# I79_023000 (FK506-binding protein 3) in Cricetulus griseus

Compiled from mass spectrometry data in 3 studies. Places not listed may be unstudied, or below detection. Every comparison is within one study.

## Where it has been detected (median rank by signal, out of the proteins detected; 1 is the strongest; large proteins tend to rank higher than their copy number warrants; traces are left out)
CHO-K1 cells — #980 of 5000 (2 studies, 650 to 1300)
CHO-K1GS cells — #1500 of 4700 (1 study)
V79 cells — #1100 of 2200 (1 study)